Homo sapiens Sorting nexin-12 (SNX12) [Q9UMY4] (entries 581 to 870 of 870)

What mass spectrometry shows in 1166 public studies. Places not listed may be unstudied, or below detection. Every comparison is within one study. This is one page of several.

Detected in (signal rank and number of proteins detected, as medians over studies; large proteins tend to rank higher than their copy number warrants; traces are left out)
  HPAC cells: rank 1700 of 2400 (1 study)
  kidney organoids: rank 2100 of 3800 (2 studies, 2000 to 2200)
  ACHN cells: rank 2000 of 3400 (1 study)
  colon cancer cells: rank 2600 of 6100 (1 study)
  OE33 cells: rank 2300 of 4600 (2 studies, 1800 to 2800)
  22Rv1 cells: rank 2400 of 5100 (8 studies, middle half 1600 to 2900)
  HCT116 cells: rank 2600 of 5800 (25 studies, middle half 2000 to 3300)
  hepatocytes: rank 2300 of 4500 (1 study)
  UPMM2 cells: rank 1900 of 3000 (1 study)
  TT cells: rank 3100 of 8100 (1 study)
  metastatic pancreatic ductal adenocarcinoma tumor: rank 2900 of 7000 (1 study)
  SK-N-BE(2) cells (Homo sapiens with Human alphaherpesvirus 3): rank 2600 of 5600 (1 study)
  KG-1 cells: rank 2700 of 6000 (1 study)
  SUP-T1 cells: rank 1900 of 3100 (1 study)
  T24 cells: rank 2600 of 5700 (3 studies, 1300 to 2700)
  MEG-01 cells: rank 3000 of 7300 (2 studies, 2500 to 3400)
  Huh7 cells (Homo sapiens with Severe acute respiratory syndrome coronavirus 2): rank 2700 of 5900 (2 studies)
  neuroblastoma cells: rank 2200 of 3800 (1 study)
  MV4-11 cells: rank 3000 of 7000 (4 studies, 1800 to 3100)
  retina: rank 2300 of 4100 (2 studies, 1400 to 3100)
  liver: rank 2500 of 4900 (13 studies, middle half 2300 to 2500)
  HMy2.C1R cells: rank 3100 of 7700 (1 study)
  1BR3-hTERT cells: rank 3000 of 7400 (1 study)
  Flp-In T-REx 293 cells: rank 3200 of 8300 (1 study)
  SIG-M5 cells: rank 2700 of 5800 (1 study)
  iris: rank 1900 of 2800 (1 study)
  heart left ventricle: rank 2700 of 5500 (3 studies, 2000 to 3100)
  A375R cells: rank 2700 of 5600 (1 study)
  H4 cells: rank 2600 of 5100 (1 study)
  hepatic stellate cells: rank 2900 of 6400 (1 study)
  QH cells: rank 2100 of 3500 (1 study)
  granulosa cells: rank 2700 of 5700 (1 study)
  craniopharyngioma: rank 2600 of 5300 (1 study)
  HFF-1 cells (Homo sapiens with Human betaherpesvirus 5): rank 2600 of 5100 (1 study)
  LOUCY cells: rank 2200 of 3600 (1 study)
  stem cell-derived cardiomyocyte aggregates: rank 2300 of 4000 (1 study)
  ALL-SIL cells: rank 2100 of 3300 (1 study)
  SD-1 cells: rank 2700 of 5700 (1 study)
  activated CD4+ T cells: rank 2100 of 3400 (1 study)
  differentiated neurons: rank 2100 of 3200 (1 study)
  Kasumi-1 cells: rank 2600 of 5000 (2 studies, 2200 to 2900)
  adipose-derived stem cells: rank 2000 of 3100 (1 study)
  OCI-AML5 cells: rank 2800 of 5900 (1 study)
  iPSC-derived endothelial cells: rank 3000 of 6700 (1 study)
  endometrium: rank 2300 of 4000 (1 study)
  LNCaP AI cells: rank 3000 of 6700 (1 study)
  EOL-1 cells: rank 2800 of 5900 (1 study)
  SKM-1 cells: rank 2900 of 6000 (1 study)
  CCRF-CEM cells: rank 2200 of 3600 (1 study)
  THP-1 cells (Homo sapiens with Semliki Forest virus): rank 2600 of 4900 (1 study)
  urothelial cells: rank 3200 of 7500 (1 study)
  occipital artery: rank 2400 of 4200 (1 study)
  MRC-5 cells: rank 2200 of 3500 (1 study)
  tonsil: rank 2600 of 5000 (1 study)
  liver spheroids: rank 2900 of 5900 (1 study)
  LS174T cells: rank 2600 of 4700 (2 studies, 2200 to 2900)
  OCI-AML3 cells: rank 2500 of 4300 (3 studies, 2400 to 3100)
  CD3+ T cells: rank 2100 of 3100 (1 study)
  thoracic aorta: rank 3100 of 6800 (1 study)
  PEER cells: rank 2200 of 3400 (1 study)
  Burkitt lymphoma tumor: rank 2700 of 4900 (1 study)
  blood: rank 2200 of 3400 (1 study)
  internal thoracic artery endothelial cells: rank 2100 of 3000 (1 study)
  CD34+ bone marrow cells: rank 2500 of 4100 (1 study)
  Mono-Mac-6 cells: rank 3000 of 6000 (1 study)
  T cells: rank 2400 of 3900 (6 studies, 1300 to 2500)
  MCF7 and T47D cells: rank 3300 of 7400 (1 study)
  lentoid bodies: rank 3600 of 8700 (1 study)
  temporal artery: rank 2500 of 4200 (1 study)
  iPSC-derived podocytes: rank 2300 of 3400 (1 study)
  NB4 cells: rank 2800 of 4900 (2 studies, 2700 to 2800)
  urothelial cells (Homo sapiens with BK polyomavirus): rank 3400 of 7500 (1 study)
  AC16 cells (Homo sapiens with Severe acute respiratory syndrome coronavirus 2): rank 2600 of 4400 (1 study)
  acute myeloid leukemia cells: rank 2600 of 4300 (1 study)
  DKFZ-BT66 cells: rank 3000 of 5700 (1 study)
  NALM-6 cells: rank 3600 of 8100 (1 study)
  RS4;11 cells: rank 3100 of 5800 (1 study)
  OVCAR-8 cells: rank 3200 of 6300 (2 studies, 3100 to 3300)
  valve interstitial cells: rank 3500 of 7600 (1 study)
  KYSE-270 cells: rank 3700 of 8300 (1 study)
  PLB-985 cells: rank 3200 of 5900 (1 study)
  KBM-7 cells: rank 3600 of 7500 (1 study)
  SW1990 cells: rank 3400 of 7000 (1 study)
  CD8+ CAR-T cells: rank 3300 of 6400 (1 study)
  renal proximal tubular epithelial cells (Homo sapiens with BK polyomavirus): rank 3600 of 7500 (1 study)
  HL-60 cells: rank 3100 of 5700 (3 studies, 2100 to 3700)
  CD4+ T cells: rank 3600 of 7700 (3 studies, 1200 to 4700)
  renal proximal tubular epithelial cells: rank 3600 of 7500 (1 study)
  HLE-B3 cells: rank 2800 of 4600 (1 study)
  SK-N-SH cells (Homo sapiens with Severe acute respiratory syndrome coronavirus 2): rank 2800 of 4600 (1 study)
  Huh7 cells (Homo sapiens with MERS coronavirus): rank 3500 of 6900 (1 study)
  NCI-H660 cells: rank 4100 of 9500 (1 study)
  peripheral blood leukemia cells: rank 3200 of 5600 (3 studies, 3000 to 3200)
  HMC3 cells: rank 3800 of 8100 (2 studies, 3500 to 4200)
  KM12 cells: rank 3200 of 5500 (2 studies, 2900 to 3400)
  D283 Med cells: rank 4200 of 9600 (1 study)
  Panc 10.05 cells: rank 3200 of 5500 (1 study)
  sperm: rank 2900 of 4500 (4 studies, 1400 to 6000)
  peripheral blood AML blasts: rank 3200 of 5500 (1 study)
  SCaBER cells: rank 3200 of 5400 (1 study)
  pleura: rank 3300 of 5500 (1 study)
  A1847 cells: rank 2900 of 4400 (1 study)
  ERα-CALUX cells: rank 3100 of 4700 (1 study)
  intermediate monocytes: rank 2900 of 4100 (1 study)
  MDA-MB-231-LM2 cells: rank 3400 of 5600 (1 study)
  OCI-AML2 cells: rank 3500 of 6100 (1 study)
  NCI-H1568 cells: rank 3800 of 7200 (1 study)
  ML-2 cells: rank 3500 of 5800 (1 study)
  ovarian carcinoma: rank 3000 of 4400 (1 study)
  RC-K8 cells: rank 4200 of 7800 (1 study)
  mesangial cells: rank 3900 of 6800 (1 study)
  cervical squamous cell carcinoma cells: rank 3900 of 6300 (1 study)
  OV231 cells: rank 4100 of 7200 (1 study)
  patient-derived tumoroids: rank 4000 of 6600 (1 study)
  proximal tubular epithelial cells: rank 3900 of 6400 (1 study)
  KM12L4a cells: rank 3700 of 5600 (1 study)
  SEM cells: rank 4700 of 8100 (1 study)
  cultured breast cell line: rank 4400 of 6900 (1 study)
  PEO1 cells: rank 4200 of 6300 (1 study)
  organotypic epidermis: rank 4400 of 6700 (1 study)
  OCI-Ly1 cells: rank 4800 of 7900 (1 study)
  TIG-3 cells: rank 4400 of 6700 (1 study)
  JJN-3 cells: rank 5100 of 8400 (1 study)
  NCI-H929 cells: rank 5200 of 8500 (1 study)
  SU.86.86 cells: rank 5100 of 7900 (1 study)

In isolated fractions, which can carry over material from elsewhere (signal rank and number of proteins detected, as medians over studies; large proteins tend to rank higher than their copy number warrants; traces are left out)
  MDA-MB-231 cells, nucleus: rank 360 of 4600 (1 study)
  IMR-90 cells, soluble fraction: rank 720 of 7100 (1 study)
  LS1034 cells, culture medium: rank 670 of 5700 (1 study)
  engineered vascular tissue, ECM-enriched extract (guanidine): rank 800 of 7800 (1 study)
  stomach, ultrafiltrate below 10 kDa: rank 410 of 1700 (1 study)
  fetal cortex cerebroids, soluble ECM fraction: rank 560 of 2800 (1 study)
  foreskin fibroblasts, cytoplasm: rank 840 of 5900 (1 study)
  engineered vascular tissue, soluble extract: rank 1000 of 8100 (1 study)
  SW480 cells, culture medium: rank 690 of 3700 (2 studies, 520 to 860)
  NCI-H358 cells in decellularized lung scaffold, extracellular matrix extract (Homo sapiens with Rattus norvegicus): rank 630 of 3000 (1 study)
  PANC-1 cells, culture medium: rank 620 of 2800 (1 study)
  IMR-90 cells, insoluble fraction: rank 1000 of 7300 (1 study)
  spinal cord, synaptoneurosomes: rank 890 of 5500 (1 study)
  MDA-MB-231 cells, cytosol: rank 840 of 4200 (1 study)
  HEK293 cells, culture medium: rank 680 of 2500 (1 study)
  MDA-MB-231 cells, membranes: rank 900 of 4300 (1 study)
  ASC52telo cells, extracellular vesicles: rank 940 of 3700 (1 study)
  iPSC-derived motor neurons, synaptosomes: rank 960 of 3300 (1 study)
  A549 cells, early endosomes (Homo sapiens with Influenza A virus): rank 1500 of 7400 (1 study)
  fibroblasts, cytosol (Homo sapiens with Murine respirovirus): rank 1300 of 5900 (1 study)
  iPSC-derived astrocytes, extracellular vesicles: rank 1100 of 3600 (1 study)
  fibroblasts, cytosol: rank 1400 of 6100 (1 study)
  fibroblasts, organelles (Homo sapiens with Murine respirovirus): rank 1600 of 6700 (1 study)
  fibroblasts, organelles: rank 1600 of 6700 (1 study)
  HBEC34-KT cells, culture medium: rank 1500 of 5000 (1 study)
  HEK293F cells, cytoplasm: rank 1700 of 5700 (1 study)
  HEK293T cells, microsomes: rank 1800 of 6400 (1 study)

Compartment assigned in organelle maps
  cytosol: SGBS adipocytes, SGBS preadipocytes
  cytosol (UniProt gives membrane): A549 cells
  cytoplasm (UniProt gives membrane): MRC-5 cells

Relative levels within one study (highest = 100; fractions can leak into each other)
  SET-2 cells 100, U-937 cells 77, ME-1 cells 63, UT-7 cells 54, down to THP-1 cells 15
  SH-4 cells 100, SK-MEL-3 cells 74, G-361 cells 66, SK-MEL-1 cells 62, down to A375 cells 45
  COR-L24 cells 100, TT cells 74, KYSE-270 cells 46, SU.86.86 cells 18
  HUVEC 100, iPSC-derived endothelial cells 55, induced pluripotent stem cells 19
  HEK293T cells 100, CAL-33 cells 73, SK-N-AS cells 68, Jurkat cells 43
  RPE1 cells 100, U2OS cells 89, HEK293T cells 66, HCT116 cells 46
  HLE cells 100, SNU-387 cells 98, PLC/PRF/5 cells 91, PH5CH hepatocytes 86, down to HepG2 cells 34
  NCI-H2030 cells 100, BLM cells 57, NCI-H1975 cells 54, MCF7 cells 48, down to Jurkat cells 27
  MIA PaCa-2 cells 100, AsPC-1 cells 48, PANC-1 cells 27, Panc 10.05 cells 27, down to HPAC cells 15
  HLE cells 100, SNU-387 cells 97, PH5CH-LTm cells 93, PLC/PRF/5 cells 90, down to HepG2 cells 34
  PANC-1 and stellate cell co-culture 100, PANC-1 cells 74, pancreatic stellate cells 32
  SK-OV-3 cells 100, CaOV3 cells 98, OVSAHO cells 88, JHOC-5 cells 79, down to IGROV1 cells 39
  fractions of neural stem cells: cytosol 100, whole 99, nucleus 47
  BT-549 cells 100, MDA-MB-231 cells 94, MCF10A cells 41
  fractions of HEK293T cells: whole 100, microsomes 95, REEP5-positive ER membrane vesicles 48
  fractions of MDA-MB-231 cells: small extracellular vesicles 100, blebbisomes 71, large extracellular vesicles 50, motile vesicles 38

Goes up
  vemurafenib (24 h) vs untreated — human A375 melanoma cells — 1.6× (n=3)
  24 h after induction vs uninduced, both DMSO vehicle — chromatin fraction of human BLaER1 cells — 1.8× (n=3)
  BT-549 triple-negative breast cancer cells vs non-tumorigenic MCF-10A cells — human BT-549 breast cancer cells vs human MCF-10A breast epithelial cells — 2.5× (n=9)
  SARS-CoV-2 infection (24 h) vs mock — human Calu-3 cells — 1.6× (n=3)
  cortical organoids (IDMA medium) vs undifferentiated iPSCs — 10-week cortical organoids differentiated from human induced pluripotent stem cells vs human induced pluripotent stem cells (UCLiOO017-A-1 line) — 1.6× (n=3)
  LIN28B siRNA vs non-targeting control siRNA — human Daoy medulloblastoma cells — 1.8× (n=3)
  neoplastic parenchyma vs histologically healthy acinar parenchyma — microdissected parenchymal regions of pancreas from pancreatic ductal adenocarcinoma patients — 1.7× (n=9)
  MRPS27 knockout vs wild type — human HEK293 cells — 1.7× (n=4)
  Zika virus infection vs mock, in empty-vector control cells — human Huh7.5 hepatoma cells transduced with lentivirus — 2.7× (n=4)
  day 7 vs day 0 of differentiation — human imBMEP-A immortalized bone marrow erythroid progenitor cells — 1.9× (n=8)
  Inflachromene (5 days) vs untreated — proliferative early-passage human IMR90 lung fibroblasts — 2× (n=3)
  Ngn2-induced neurons (18 days) vs hiPSCs — human hiPSC-derived Ngn2-induced neurons vs human hiPSCs — 1.7× (n=2)
  day 10 vs day 0 of neuronal differentiation — H9 human embryonic stem cells differentiating into induced neurons by NGN2 induction — 1.4× (n=2)
  day 12 vs day 0 of neuronal differentiation — H9 human embryonic stem cells differentiating into induced neurons by NGN2 induction — 1.4× (n=2)
  9 days of differentiation vs undifferentiated iPSCs — human iPSC-derived NGN2-induced glial-free excitatory neurons (igNeurons) differentiated from iPSCs — 1.9× (n=3)
  day 40 neurons vs undifferentiated iPSCs — human iPSC-derived NGN2-induced glial-free excitatory neurons (igNeurons) differentiated from iPSCs — 2× (n=3)
  day 7 of neuronal induction vs undifferentiated iPSCs — human iPSC-derived cells carrying doxycycline-inducible NGN2, cultured feeder-free — 2.1× (n=3)
  day 14 of neuronal induction vs undifferentiated iPSCs — human iPSC-derived cells carrying doxycycline-inducible NGN2, cultured feeder-free — 2.1× (n=3)
  iPSC-derived endothelial cells (day 21) vs undifferentiated iPSCs — human iPSC-derived endothelial cells vs human induced pluripotent stem cells — 2.9× (n=3)
  day 17 of differentiation vs day 0 — human induced pluripotent stem cells differentiated into keratinocytes in culture — 2.1× (n=5)
  day 10 of neuronal differentiation vs undifferentiated iPSCs — human KOLF2.1J iPSCs differentiated into neurons in culture — 1.6× (n=5)
  day 14 of neuronal differentiation vs undifferentiated iPSCs — human KOLF2.1J iPSCs differentiated into neurons in culture — 1.8× (n=5)
  day 21 of neuronal differentiation vs undifferentiated iPSCs — human KOLF2.1J iPSCs differentiated into neurons in culture — 2.1× (n=5)
  basal-out suspension culture vs Matrigel culture, both in differentiation medium for 6 days — human jejunal enteroids derived from adult stem cells — 1.8× (n=4)
  apical-out suspension culture vs Matrigel culture, both in differentiation medium for 6 days — human jejunal enteroids derived from adult stem cells — 2.3× (n=4)
  ATP6V1E1 knockdown vs non-targeting control — lysosomes isolated by Lyso-IP from human K562 CRISPRi cells (total lysosomal extract) — 1.7× (n=3)
  M2 macrophages vs monocytes — monocyte-derived myeloid cells from healthy human blood donors vs monocytes from healthy human blood donors — 2.1× (n=3)
  PLXNB2 siRNA knockdown vs control siRNA, both as clusters — human MDA-MB-231 breast cancer cells — 1.8× (n=3)
  palbociclib (7 days) vs DMSO, serum-free medium for the last 24 h — human MDA-MB-231 breast cancer cells — 1.3× (n=3)
  palbociclib (7 days) vs DMSO — serum-free culture medium of human MDA-MB-231 breast cancer cells — 1.3× (n=3)
  MDA-MB-231 triple-negative breast cancer cells vs non-tumorigenic MCF-10A cells — human MDA-MB-231 breast cancer cells vs human MCF-10A breast epithelial cells — 2.2× (n=9)
  radioresistant vs parental (radiosensitive) — human MDA-MB-231 triple-negative breast cancer cells — 2.1× (n=3)
  formalin-fixed paraffin-embedded vs fresh frozen preservation — WHO grade I meningioma tumour tissue from patients — 1.8× (n=8)
  day 21 neural stem cells vs day 0 iPSCs — 3D neural stem cell spheroids derived from human SBAD2 iPSCs by neural induction vs human SBAD2 induced pluripotent stem cells — 1.7× (n=5)
  HPV8-E7 wild type vs empty vector — culture supernatant of human N/TERT keratinocytes grown on fibronectin — quantified only in HPV8-E7 wt (n=6)
  pancreatoblastoma vs normal — formalin-fixed paraffin-embedded pancreas tissue from people — 2× (n=9)
  pancreatic ductal adenocarcinoma vs normal — formalin-fixed paraffin-embedded pancreas tissue from people — 1.8× (n=9)
  day 8 vs day 0 of neuronal induction, 2D culture — human ReNcell neural stem cells differentiated into neurons — 1.4× (n=2)
  day 18 vs day 0 of neuronal induction, 2D culture — human ReNcell neural stem cells differentiated into neurons — 1.6× (n=2)
  differentiation for 10 days vs undifferentiated, wild type — human SH-SY5Y neuroblastoma cells — 1.6× (n=3)
  TA shRNA knockdown vs wild type (10 days) — human WaGa Merkel cell carcinoma cells — 1.5× (n=3)

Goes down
  EBV infection (4 days) vs uninfected — primary B cells isolated from human peripheral blood and cultured — 1.4× (n=3)
  adipogenic differentiation (14 days) vs undifferentiated — human bone marrow-derived mesenchymal stromal cells expanded in culture — 2.7× (n=5)
  bone marrow (immature) reticulocytes vs circulating reticulocytes — human bone marrow reticulocytes vs human circulating reticulocytes isolated from peripheral blood — quantified only in circulating reticulocytes (n=4)
  30 days of differentiation vs undifferentiated stem cells — human neocortex-derived neuroepithelial stem cell cultures — 2.4× (n=3)
  60 days of differentiation vs undifferentiated stem cells — human neocortex-derived neuroepithelial stem cell cultures — 4× (n=3)
  90 days of differentiation vs undifferentiated stem cells — human neocortex-derived neuroepithelial stem cell cultures — 1.9× (n=3)
  rosiglitazone vs solvent control — adipocytes differentiated in culture from stromal vascular fraction cells of human subcutaneous adipose tissue — 1.5× (n=7)
  cerebral amyloid angiopathy vs non-demented controls (Braak 0-3) — frontal cortex tissue homogenates from human donors — 1.6× (n=5)
  TSPAN2 overexpression vs CD63 overexpression — extracellular vesicles from human HEK-293T cells — 5.5× (n=3)
  NDUFA8 knockout vs wild type — human HEK293T cells — 1.8× (n=3)
  miR-34a vs negative control siRNA — human HEK293T cells — 1.5× (n=5)
  abasic-modified miR-34a vs negative control siRNA — human HEK293T cells — 1.6× (n=5)
  MG132 vs DMSO in complete medium — human HEK293T cells — 1.6× (n=4)
  miR-940 overexpression vs control pre-miR transfection — human HT-1080 fibrosarcoma cells — 2.7× (n=4)
  RSL3 vs vehicle (DMSO) — human HT-1080 fibrosarcoma cells — 1.3× (n=3)
  aneurysm tissue without thrombus vs control aorta — infrarenal abdominal aorta tissue from human adults — 1.9× (n=5)
  JC polyomavirus infection (day 28) vs mock infection — small extracellular vesicles from the supernatant of human iPSC-derived astrocytes — 1.9× (n=4)
  day 60 vs day 5 of maturation, cTnC D65A mutant — human iPSC-derived cardiomyocytes — 3.7× (n=3)
  day 5 vs day 3 of doxycycline-induced NGN3 differentiation — human NGN3-inducible iPSC-derived neurons (NGN3m line) differentiated in culture — 2× (n=3)
  day 4 of differentiation vs day 0 iPSCs — human Ff-I01 iPSCs differentiated into hepatocyte-like cells in 2D culture — 1.4× (n=2)
  day 7 of differentiation vs day 0 iPSCs — human Ff-I01 iPSCs differentiated into hepatocyte-like cells in 2D culture — 2.2× (n=3)
  day 9 of differentiation vs day 0 iPSCs — human Ff-I01 iPSCs differentiated into hepatocyte-like cells in 2D culture — 2× (n=3)
  day 11 of differentiation vs day 0 iPSCs — human Ff-I01 iPSCs differentiated into hepatocyte-like cells in 2D culture — 1.7× (n=3); this study has 2 more such comparisons
  lung adenocarcinoma vs matched adjacent normal lung — surgically resected lung tissue from lung adenocarcinoma patients — 2.6× (n=22)
  co-culture with neural progenitor cells vs spheroids alone — human MCF-7 breast cancer cells FACS-sorted from 3D spheroids — 1.3× (n=4)
  M1 polarization (LPS + IFN-gamma) vs M2 polarization (IL-4 + IL-13) — in vitro polarized macrophages derived from blood monocytes of healthy donors — 1.6× (n=3)
  palbociclib alone (enlarged) vs palbociclib plus Torin1 for 6 days — human RPE1 cells arrested in G1 with palbociclib — 1.3× (n=3)
  enlarged cells vs contact-inhibited cells, both in palbociclib for 6 days — human RPE1 cells arrested in G1 with palbociclib — 1.3× (n=3)
  retinoic acid (7 days) vs vehicle — human SH-SY5Y neuroblastoma cells — 1.7× (n=3)
  retinoic acid in 10% FBS for 6 days vs undifferentiated — human SH-SY5Y neuroblastoma cells — 1.7× (n=3)
  2 days after wounding vs 1 day after wounding — full-thickness skin biopsies from leg wounds of healthy older adults — 1.5× (n=14)
  7 days after wounding vs 1 day after wounding — full-thickness skin biopsies from leg wounds of healthy older adults — 1.4× (n=14)
  EPEC-1 TirAA infection (2 h) vs uninfected — human SNU-C5 colorectal cancer cells — 1.3× (n=2)
  FB23-2 (8 µM, 24 h) vs DMSO — patient-derived SU-DIPGXIII diffuse midline glioma cells — 1.5× (n=3)
  MVA infection (12 h) vs mock-infected (12 h) — PMA-differentiated human THP-1 macrophages — 1.3× (n=2)
  10 µM ALGERNON (72 h) vs untreated — human U251 glioblastoma cells — 1.6× (n=3)
  TNF plus Smac mimetic plus IDN-6556 (3 h) vs untreated — culture supernatant of human U937 cells — 3.3× (n=4)
  TNF plus Smac mimetic plus IDN-6556 (7 h) vs untreated — culture supernatant of human U937 cells — 3.7× (n=4)

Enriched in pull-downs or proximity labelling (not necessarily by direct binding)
  Kir2.1 Δ314-315 mutant BioID vs transmembrane control BioID — BirA*-FLAG bait BioID streptavidin pull-downs from human Flp-In T-REx 293 cells — quantified only in Kir2.1 mutant (n=3)
  DOR-APEX2 pull-down vs cytoplasmic GFP-APEX2 pull-down, both with non-targeting siRNA — streptavidin pull-downs of APEX2-biotinylated proteins from human HEK293 Flp-In cells — 9.7× (n=3)
  APEX2-HspB2 with equimolar HspB3 vs APEX2-NLS control — streptavidin pull-downs of biotinylated proteins from human HEK293T cells — 2.5× (n=2)
  endosome APEX2 (2xFYVE) vs cytosolic APEX2 (NES) — streptavidin pull-downs of APEX2-biotinylated proteins from human HEK293T cells — 20× (n=3)
  lysosomal APEX2 (LAMP1) vs cytosolic APEX2 (NES) — streptavidin pull-downs of APEX2-biotinylated proteins from human HEK293T cells — 2.5× (n=3)
  late endosome/lysosome APEX2 (LAMTOR1) vs cytosolic APEX2 (NES) — streptavidin pull-downs of APEX2-biotinylated proteins from human HEK293T cells — 8.4× (n=3)
  TLR7 probe vs IgG control — streptavidin pull-downs of cell-surface proximity-labelled human MEL562 melanoma cells — 16× (n=3)
  APEX2-LC3B pull-down vs APEX2 alone — streptavidin pull-downs from VPS37A knockout human U-2 OS cells expressing FLAG-APEX2, starved for 90 min — 12× (n=3)

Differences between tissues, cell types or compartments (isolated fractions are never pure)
  late vs early endosomes, infected without amphotericin B — Homo sapiens A549 cells — 2.1× lower (n=3)
  primary adipocytes vs stromal vascular fraction — Homo sapiens — 1.7× lower (n=7)
  anion exchange late peak vs protein extract — guanidine-HCl extracts of thoracic aortic aneurysm tissue from patients — quantified only in Protein extract (n=4)
  heparin cation exchange peak vs protein extract — guanidine-HCl extracts of thoracic aortic aneurysm tissue from patients — 36× lower (n=4)
  immune-enriched vs tumor-enriched cellular neighborhood — archival FFPE triple-negative breast cancer tissue, laser-microdissected cellular neighborhoods — 2.1× higher (n=4)
  nucleus vs cytosol, resting cells — Homo sapiens CD4+ T cells — 1.8× lower (n=3)
  membrane/organelle fraction vs cytosol, resting cells — Homo sapiens CD4+ T cells — 1.9× lower (n=3)
  isolated cerebral vessels vs bulk cortical tissue — cortical brain tissue of healthy adult humans — 4× lower (n=4)
  cultured fibroblasts vs cultured keratinocytes — Homo sapiens — 2.8× higher (n=5)
  embryonic stem cells vs foreskin fibroblasts — Homo sapiens — 1.6× lower (n=3)
  FOXJ1-positive vs FOXJ1-negative epithelium — laser-microdissected epithelial cells from human fallopian tube lesions and high-grade serous carcinoma — 1.6× lower (n=25)
  fibroblastic foci vs IPF alveoli — laser-capture microdissected formalin-fixed lung tissue from humans — 4.9× lower (n=12)
  fibroblasts vs iPSCs — Homo sapiens — 1.6× higher (n=3)
  foreskin fibroblasts vs H9 embryonic stem cells — Homo sapiens — 1.5× higher (n=3)
  nuclear vs cytoplasmic fraction, mock-infected — Homo sapiens foreskin fibroblasts — 11× lower (n=3)
  nuclear fraction vs cytoplasmic fraction — Homo sapiens HEK293F cells — 5× lower (n=4)
  HepG2 cells vs PH5CH hepatocytes — Homo sapiens — 2.5× lower (n=3)
  HT-29 cells vs iPSCs — Homo sapiens — 1.4× higher (n=3)
  HUVECs vs iPSCs — Homo sapiens — 4.9× higher (n=3)
  MoVes vs small EVs — extracellular vesicles from human MDA-MB-231 breast cancer cells — 2.4× lower (n=3)
  nucleus vs whole cell input — human neural stem cells — 1.8× lower (n=4)
  nucleus vs cytosol — human neural stem cells — 2× lower (n=4)
  hSYN1::dTomato+ neurons vs SOX2::EGFP+ progenitors at day 40 — Homo sapiens — 1.4× higher (n=3)
  stroma vs tumor epithelium — Homo sapiens — 1.6× higher (n=15)
  small membrane-bound remnants vs cell lysate — human SW480 colorectal cancer cells — quantified only in SW480 lysate (n=3)

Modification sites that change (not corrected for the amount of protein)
  S14 phosphorylation (Q9UMY4): CRP-XL (10 µg/ml, 5 min) vs resting — washed blood platelets from healthy adult volunteers — 2.8× higher (n=5)
  S14 phosphorylation (Q9UMY4): 10% serum (10 min) vs untreated — human cardiac myocytes (HCM) in culture — 3.1× higher (n=4)
  S2 phosphorylation (Q9UMY4): cisplatin for 24 h vs untreated, V5 control cells — human OVCAR5 ovarian cancer cells — quantified only in V5 untreated (n=4)
  S73 phosphorylation (Q9UMY4): USP7 inhibitor (4 h) vs untreated — human retinal pigment epithelial cells — 1.5× higher (n=2)
  S73 phosphorylation (Q9UMY4): DYRK1B-SFB overexpression (doxycycline, 36 h) vs DYRK1B control line — human RPE1 epithelial cells — 1.7× higher (n=2)
  S73 phosphorylation (Q9UMY4): 2 µM rosiglitazone vs solvent control — differentiated human SGBS adipocytes at day 12 — 2.6× lower (n=4)
  S73 phosphorylation (Q9UMY4): differentiated adipocytes (solvent) vs preadipocytes — differentiated human SGBS adipocytes at day 12 vs human SGBS preadipocytes — 42× lower (n=4)